**orf19.1082.1 (Cytochrome c oxidase subunit) in Candida albicans [A0A1D8PQD5]**

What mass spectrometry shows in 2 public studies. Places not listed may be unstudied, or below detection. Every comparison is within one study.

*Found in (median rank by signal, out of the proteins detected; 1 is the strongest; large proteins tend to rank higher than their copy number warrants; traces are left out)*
cultured cells [rank 430 of 3300 (1 study)]
bone marrow-derived macrophages (Mus musculus with Candida albicans) [rank 3700 of 9300 (1 study)]

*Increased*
YNB-NAG vs YNB minimal medium — Candida albicans SC5314 cells — 1.8× (n=4)
Spider medium vs YNB minimal medium — Candida albicans SC5314 cells — 1.6× (n=4)